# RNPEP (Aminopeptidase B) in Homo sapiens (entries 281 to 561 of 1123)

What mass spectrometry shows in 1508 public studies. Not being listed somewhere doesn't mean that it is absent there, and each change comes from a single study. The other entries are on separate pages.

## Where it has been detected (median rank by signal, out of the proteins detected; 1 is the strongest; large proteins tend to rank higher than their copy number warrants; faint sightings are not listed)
• metastatic tumor  #440 of 2100 (1 study)
• 22Rv1 cells  #690 of 5100 (9 studies, middle half 480 to 1000)
• LS174T cells  #670 of 4700 (2 studies, 380 to 960)
• 3D intestinal model (Homo sapiens with Entamoeba histolytica)  #340 of 1200 (1 study)
• BeWo b30 cells  #620 of 4000 (1 study)
• BEAS-2B cells  #490 of 2500 (3 studies, 440 to 1200)
• Hs 766T cells  #480 of 2400 (2 studies, 420 to 540)
• H4 cells  #700 of 5100 (1 study)
• CD34+ hematopoietic stem/progenitor cells  #820 of 7000 (1 study)
• A549 cells (Homo sapiens with Human adenovirus C serotype 5)  #740 of 5600 (1 study)
• Capan-2 cells  #480 of 2400 (3 studies, 420 to 680)
• mesenchymal stem cells  #780 of 6300 (3 studies, 630 to 940)
• fibroblasts (Homo sapiens with human cytomegalovirus)  #800 of 6600 (1 study)
• Caco-2 cells  #690 of 4900 (6 studies, 300 to 1400)
• trophoblast stem cells  #720 of 5200 (2 studies, 590 to 850)
• PL-21 cells  #760 of 5700 (1 study)
• brain endothelial cells  #920 of 8500 (1 study)
• SD-1 cells  #760 of 5700 (1 study)
• MKN cells  #480 of 2200 (1 study)
• MUTZ-3 cells  #650 of 4200 (1 study)
• LX-2 cells  #870 of 7300 (2 studies, 850 to 880)
• U251 cells  #750 of 5400 (3 studies, 560 to 840)
• hepatic stellate cells  #810 of 6400 (1 study)
• SH-SY5Y cells  #860 of 7100 (16 studies, middle half 660 to 1100)
• NCH82 cells  #520 of 2600 (1 study)
• CD4+CCR6+ T cells  #720 of 5000 (1 study)
• PNT1A cells  #740 of 5300 (1 study)
• MOLT-16 cells  #590 of 3400 (1 study)
• BxPC-3 cells  #590 of 3300 (3 studies, 580 to 600)
• keratinocytes  #660 of 4100 (6 studies, 400 to 1200)
• bone marrow stromal cells  #550 of 2800 (2 studies, 400 to 700)
• IMR-90 cells  #890 of 7500 (1 study)
• dermis  #520 of 2500 (2 studies, 390 to 650)
• A549-ACE2 cells (Homo sapiens with Severe acute respiratory syndrome coronavirus 2)  #780 of 5700 (3 studies, 720 to 810)
• HFFF-TERT fibroblasts  #860 of 6900 (2 studies, 780 to 940)
• BT-20 cells  #800 of 6000 (2 studies, 600 to 1000)
• neuroblastoma cells  #640 of 3800 (1 study)
• NB4 cells  #730 of 4900 (2 studies, 440 to 1000)
• 3D intestinal model  #340 of 1100 (1 study)
• HUVEC  #830 of 6300 (6 studies, 370 to 1700)
• blood outgrowth endothelial cells  #960 of 8300 (1 study)
• pancreatic cancer cells  #830 of 6300 (3 studies, 500 to 2500)
• liver sinusoidal endothelial cells  #870 of 6800 (1 study)
• liver  #720 of 4700 (21 studies, middle half 600 to 1000)
• colon organoids  #610 of 3300 (3 studies, 240 to 760)
• head and neck squamous cell carcinoma tumor  #1000 of 9200 (1 study)
• SK-N-SH cells  #610 of 3300 (1 study)
• semen  #450 of 1800 (1 study)
• gingival crevicular fluid (Homo sapiens with microbial community)  #530 of 2500 (1 study)
• endothelial colony forming cells  #980 of 8300 (1 study)
• MD55A3 cells  #940 of 7700 (1 study)
• HFE cells  #440 of 1700 (1 study)
• MCF7-TR cells  #600 of 3100 (1 study)
• melanoma  #920 of 7300 (3 studies, 670 to 1100)
• NB1 cells  #980 of 8300 (2 studies, 960 to 1000)
• H1299 cells  #920 of 7300 (3 studies, 680 to 1100)
• NIH:OVCAR-3 cells  #760 of 4900 (1 study)
• gastric cancer cell lines  #930 of 7500 (1 study)
• peripheral blood leukemia cells  #810 of 5600 (3 studies, 740 to 840)
• medulloblastoma tumor  #980 of 8300 (1 study)
• dermal fibroblasts  #790 of 5300 (10 studies, middle half 600 to 1500)
• ileal surface epithelium  #350 of 1100 (1 study)
• chronic lymphocytic leukemia cells  #670 of 3800 (3 studies, 390 to 1000)
• breast  #710 of 4200 (4 studies, 630 to 770)
• meibomian gland carcinoma cells  #670 of 3800 (1 study)
• pancreatic tumor stroma  #480 of 1900 (1 study)
• A549-ACE2 cells  #820 of 5700 (3 studies, 680 to 870)
• KGN cells  #700 of 4100 (3 studies, 520 to 860)
• SGBS preadipocytes  #560 of 2600 (1 study)
• gastric tumor tissue immune cells  #440 of 1600 (1 study)
• intervertebral disc (Homo sapiens with Mycobacterium tuberculosis)  #410 of 1400 (1 study)
• HT-29 cells  #920 of 7100 (6 studies, 500 to 1900)
• HPAC cells  #540 of 2400 (3 studies, 430 to 630)
• RT-112 cells  #560 of 2600 (2 studies, 150 to 960)
• HaCaT cells  #550 of 2500 (9 studies, middle half 380 to 720)
• PL45 cells  #550 of 2500 (1 study)
• bone marrow mesenchymal progenitor cells  #650 of 3500 (1 study)
• H226 cells  #620 of 3100 (1 study)
• tumor interstitial fluid  #410 of 1400 (2 studies, 220 to 600)
• coronary artery smooth muscle cells  #660 of 3600 (2 studies, 620 to 700)
• Kasumi-1 cells  #740 of 4500 (3 studies, 550 to 930)
• rectal cancer  #700 of 4000 (1 study)
• SK-N-BE(2) cells (Homo sapiens with Human alphaherpesvirus 3)  #830 of 5600 (1 study)
• HEK293 cells  #820 of 5500 (52 studies, middle half 650 to 1100)
• HEK293T cells  #790 of 5100 (48 studies, middle half 580 to 920)
• fibroblasts  #840 of 5700 (6 studies, 540 to 1600)
• MelJuSo cells  #790 of 5000 (2 studies, 520 to 1100)
• Panc-1 cells  #840 of 5600 (8 studies, middle half 640 to 1100)
• MIA PaCa-2 cells  #800 of 5100 (13 studies, middle half 730 to 1200)
• HPNE cells  #790 of 4900 (1 study)
• MCF-7 cells  #730 of 4200 (36 studies, middle half 650 to 860)
• A549-ACE2 cells (Homo sapiens with Severe acute respiratory syndrome-related coronavirus)  #850 of 5700 (1 study)
• stem cell-derived cerebral organoids  #840 of 5600 (1 study)
• pancreatic ductal adenocarcinoma xenograft (Homo sapiens with Mus musculus)  #600 of 2800 (1 study)
• bone marrow leukemic blasts  #530 of 2200 (1 study)
• HFFF-TERT fibroblasts (Homo sapiens with Vaccinia virus)  #950 of 6900 (2 studies, 830 to 1100)
• myospheres  #560 of 2500 (1 study)
• memory T cells  #840 of 5500 (1 study)
• naive T cells  #840 of 5400 (1 study)
• RD cells  #1000 of 7700 (2 studies, 730 to 1300)
• H460 cells  #790 of 4800 (2 studies, 690 to 880)
• ECRF24 cells  #660 of 3300 (1 study)
• UT-7 cells  #880 of 5900 (1 study)
• HEK293T cells (Homo sapiens with Severe acute respiratory syndrome coronavirus 2)  #840 of 5200 (1 study)
• right atrial appendage  #730 of 3900 (1 study)
• OE19 cells  #660 of 3200 (1 study)
• ARPE-19 cells  #940 of 6600 (2 studies, 780 to 1100)
• sperm  #590 of 2600 (9 studies, middle half 410 to 660)
• HCCLM3 cells  #890 of 5800 (1 study)
• iPSC-derived myoblasts  #880 of 5700 (1 study)
• iPSC-derived retinal pigment epithelium  #1000 of 7600 (1 study)
• intermediate monocytes  #750 of 4100 (1 study)
• osteoblasts  #990 of 7100 (1 study)
• H4 neuroglioma cells  #690 of 3500 (1 study)
• COR-L24 cells  #1100 of 8500 (1 study)
• kidney  #670 of 3200 (7 studies, 410 to 1200)
• adrenal gland  #940 of 6300 (3 studies, 440 to 940)
• Caco-2 cells (Homo sapiens with Severe acute respiratory syndrome coronavirus 2)  #840 of 5100 (4 studies, 260 to 1200)
• bone marrow mesenchymal stem cells  #750 of 4000 (3 studies, 600 to 1300)
• bronchial epithelial cells  #720 of 3700 (3 studies, 520 to 910)
• HPB-ALL cells  #680 of 3200 (1 study)
• HCC1937 cells  #760 of 4100 (1 study)
• foreskin fibroblasts  #650 of 3000 (3 studies, 560 to 770)
• 293T cells (Homo sapiens with Severe acute respiratory syndrome coronavirus 2)  #1000 of 7600 (1 study)
• H1975 cells  #650 of 3000 (1 study)
• CD8+ T cell clones  #640 of 2800 (1 study)
• peripheral blood AML blasts  #890 of 5500 (1 study)
• 293T cells  #880 of 5400 (2 studies, 690 to 1100)
• olfactory mucosa  #690 of 3300 (1 study)
• lung  #680 of 3200 (8 studies, middle half 500 to 950)
• NT2 cells  #940 of 6100 (2 studies, 910 to 970)
• Flp-In 293 cells  #1100 of 7700 (1 study)
• kidney cortex  #680 of 3100 (3 studies, 600 to 720)
• SK-MEL-2 cells  #980 of 6600 (1 study)
• RERF-LC-KJ cells  #690 of 3300 (1 study)
• Caki-2 cells  #560 of 2100 (2 studies, 550 to 570)
• OE33 cells  #830 of 4600 (2 studies, 420 to 1200)
• coronary artery endothelial cells  #760 of 3900 (4 studies, 360 to 1500)
• glioma stem cells  #1000 of 7000 (3 studies, 1000 to 1700)
• CD4+ T cells  #1100 of 7700 (3 studies, 860 to 3900)
• SCC61 cells  #710 of 3300 (1 study)
• brown adipocytes  #680 of 3100 (1 study)
• mobilized peripheral blood CD34+ cells  #1100 of 8300 (1 study)
• vertebra bone marrow  #910 of 5400 (1 study)
• vertebra  #930 of 5700 (1 study)
• blood  #580 of 2200 (2 studies, 570 to 580)
• SK-MEL-147 cells  #1100 of 8000 (1 study)
• SK-OV-3 cells  #820 of 4400 (4 studies, 530 to 940)
• AC16 cells  #1000 of 6500 (2 studies, 820 to 1200)
• limbal epithelial stem cells  #800 of 4100 (1 study)
• SUIT-2.028 cells  #520 of 1700 (1 study)
• GAMG cells  #1000 of 7000 (2 studies, 950 to 1100)
• OVSAHO cells  #880 of 5000 (1 study)
• mitral valve  #680 of 3000 (1 study)
• HFF-1 cells  #860 of 4700 (4 studies, 680 to 1400)
• epithelium overlying fibroblastic foci  #630 of 2500 (1 study)
• pelvis  #930 of 5400 (1 study)
• cultured adipocytes  #980 of 6000 (1 study)
• umbilical vein endothelial cells  #810 of 4100 (6 studies, 590 to 1100)
• astrocytes  #800 of 4000 (3 studies, 310 to 1700)
• MM.1S cells  #950 of 5600 (8 studies, middle half 840 to 1200)
• trophectoderm stem cells  #700 of 3000 (1 study)
• skull bone marrow  #840 of 4300 (1 study)
• PC-3 cells  #970 of 5800 (10 studies, middle half 800 to 1200)
• EA.hy926 cells  #1100 of 7900 (2 studies, 1000 to 1200)
• SW480 and SW620 cells  #770 of 3700 (1 study)
• pelvis bone marrow  #950 of 5500 (1 study)
• SeAx cells  #760 of 3500 (1 study)
• HCT116 cells  #930 of 5300 (33 studies, middle half 730 to 1100)
• glioblastoma stem cells  #750 of 3400 (1 study)
• RC-K8 cells  #1100 of 7800 (1 study)
• iPSC-derived neuronal cells  #1100 of 7600 (1 study)
• RPTEC/TERT1 cells  #750 of 3300 (2 studies, 630 to 860)
• Huh1 cells  #990 of 5900 (2 studies, 680 to 1300)
• proximal colon  #510 of 1600 (1 study)
• HepG2 cells  #990 of 5800 (21 studies, middle half 880 to 1300)
• skin  #730 of 3200 (12 studies, middle half 620 to 800)
• seminal plasma  #360 of 780 (1 study)
• luminal progenitor cells  #1000 of 5800 (1 study)
• uterine fluid  #640 of 2400 (1 study)
• HMEC-1 cells  #760 of 3300 (1 study)
• skin fibroblasts  #840 of 4100 (9 studies, middle half 520 to 1000)
• esophagus  #760 of 3400 (5 studies, 300 to 960)
• skin-derived mast cells  #840 of 4100 (1 study)
• H1792 cells  #710 of 2900 (1 study)
• primary hepatocytes  #920 of 4900 (3 studies, 830 to 1000)
• colon submucosa/wall  #720 of 3000 (1 study)
• exocrine pancreas parenchyma  #650 of 2500 (1 study)
• GSC456 glioblastoma stem cells  #1100 of 7000 (1 study)
• pericytes  #1100 of 6500 (1 study)
• MRC-5 cells  #790 of 3500 (3 studies, 360 to 990)
• epidermal keratinocytes  #670 of 2600 (2 studies, 660 to 680)
• outer annulus fibrosus  #520 of 1500 (1 study)
• sputum  #620 of 2200 (2 studies, 520 to 730)
• gingival fibroblasts (Homo sapiens with Human alphaherpesvirus 1)  #960 of 5200 (1 study)
• gastric tumor stroma  #520 of 1500 (1 study)
• HEL92.1.7 cells  #1000 of 5800 (1 study)
• lymphoblastoid cells  #800 of 3600 (2 studies, 760 to 840)
• Calu-3 cells  #1200 of 7400 (2 studies, 630 to 1700)
• aortic valve  #830 of 3800 (1 study)
• HFF-1 cells (Homo sapiens with Monkeypox virus)  #740 of 3000 (1 study)
• iPSC-derived astrocytes (Homo sapiens with JC polyomavirus)  #1200 of 7600 (1 study)
• QBI-293 cells  #1100 of 7000 (1 study)
• Expi293F cells  #790 of 3400 (1 study)
• tonsil  #820 of 3600 (2 studies, 680 to 950)
• SiHa cells  #520 of 1400 (1 study)
• BT12 cells  #660 of 2400 (1 study)
• telencephalic organoids  #1000 of 5900 (1 study)
• RMG-1 cells  #690 of 2500 (1 study)
• naive B cells  #790 of 3300 (2 studies, 620 to 960)
• KARPAS-45 cells  #790 of 3400 (1 study)
• HAP1 cells  #1200 of 7000 (12 studies, middle half 1000 to 1400)
• paraganglioma  #820 of 3500 (1 study)
• HMy2.C1R cells  #1200 of 7700 (1 study)
• RCC4 cells  #1100 of 6300 (1 study)
• KBM-7 cells  #1200 of 7500 (1 study)
• MDA-MB-231 cells  #900 of 4200 (39 studies, middle half 730 to 1200)
• H1944 cells  #720 of 2700 (1 study)
• bile  #630 of 2000 (2 studies, 400 to 860)
• JSQ-3 cells  #800 of 3300 (1 study)
• Huh7 cells (Homo sapiens with Severe acute respiratory syndrome coronavirus 2)  #1100 of 5900 (2 studies, 880 to 1300)
• dermal lymphatic endothelial cells  #960 of 4600 (1 study)
• distal colon  #560 of 1600 (1 study)
• tumor pericytes  #1100 of 5600 (1 study)
• saliva  #400 of 790 (9 studies, middle half 380 to 570)
• U2OS cells  #1000 of 5200 (18 studies, middle half 680 to 1500)
• DAOY cells  #1100 of 5900 (2 studies, 850 to 1300)
• Caki-1 cells  #670 of 2200 (3 studies, 460 to 820)
• neural stem cells  #1300 of 8400 (2 studies, 1100 to 1500)
• ascending colon  #680 of 2300 (1 study)
• T24 cells  #940 of 4400 (4 studies, 730 to 1600)
• hESC-derived organoids  #1200 of 7200 (1 study)
• thoracic aorta  #1200 of 6800 (1 study)
• Huh7 cells  #1200 of 7000 (10 studies, middle half 880 to 1500)
• glioblastoma cells  #1000 of 5000 (6 studies, 440 to 1500)
• Huh7 cells (Homo sapiens with MERS coronavirus)  #1200 of 6900 (1 study)
• pancreatic ductal adenocarcinoma cells  #540 of 1400 (1 study)
• HLE-B3 cells  #980 of 4600 (1 study)
• BT-549 cells  #1100 of 5900 (4 studies, 450 to 1600)
• bladder cancer cell lines  #1000 of 4900 (1 study)
• skin tumor  #1200 of 6500 (1 study)
• duodenum  #530 of 1300 (2 studies, 470 to 600)
• seminal vesicle  #620 of 1800 (1 study)
• AC16 cells (Homo sapiens with Severe acute respiratory syndrome coronavirus 2)  #970 of 4400 (1 study)
• SEM cells  #1300 of 8100 (1 study)
• HPDE cells  #740 of 2500 (1 study)
• Huh7 cells (Homo sapiens with SARS coronavirus)  #1200 of 6500 (1 study)
• iPSC-derived podocytes  #860 of 3400 (1 study)
• cardiac fibroblasts  #830 of 3200 (2 studies, 810 to 860)
• sweat  #450 of 920 (2 studies, 380 to 510)
• MDA-MB-231-LM2 cells  #1100 of 5600 (1 study)
• carotid artery  #690 of 2200 (1 study)
• fibroblasts (Homo sapiens with Human betaherpesvirus 5)  #1200 of 6900 (1 study)
• spleen  #840 of 3200 (1 study)
• HepaRG cells  #700 of 2200 (3 studies, 560 to 740)
• BT40 cells  #1000 of 4600 (1 study)
• embryoid bodies  #1300 of 7200 (1 study)
• OPM-2 cells  #1300 of 8100 (1 study)
• adipocytes  #910 of 3700 (2 studies, 480 to 1300)
• Merkel cell carcinoma xenograft tumor (Homo sapiens with Mus musculus)  #1600 of 11000 (1 study)
• MNT-1 cells  #1100 of 5800 (2 studies, 860 to 1400)
• surgical drain fluid  #620 of 1700 (1 study)
• MO3.13 cells  #770 of 2600 (2 studies, 550 to 980)
• intervertebral disc  #560 of 1400 (1 study)
• SUIT-2 cells  #730 of 2300 (2 studies, 700 to 760)
• A431 cells  #1200 of 6200 (4 studies, 820 to 1800)
• hCMEC/D3 cells  #1100 of 5500 (2 studies, 660 to 1600)
• CHP-212 cells  #660 of 1900 (1 study)
• carotid atherosclerotic plaque  #1000 of 4400 (1 study)
• SK-MEL-239 cells  #1000 of 4700 (1 study)
• sonicate fluid  #660 of 1900 (2 studies, 570 to 750)
• UMRC-2 cells  #750 of 2400 (1 study)
• KG-1a cells  #1200 of 6000 (1 study)
• cartilage  #380 of 620 (1 study)
• A431/CCKBR cells  #920 of 3500 (1 study)
• SK-HEP-1 cells  #930 of 3600 (1 study)
• NCI-H929 cells  #1400 of 8500 (1 study)
• prostate cancer cells  #1400 of 8400 (2 studies, 1200 to 1600)
• epidermis of skin equivalent  #940 of 3700 (1 study)
• 2102Ep cells  #880 of 3200 (1 study)
• NCI-H1975 cells  #1200 of 5500 (2 studies, 540 to 1800)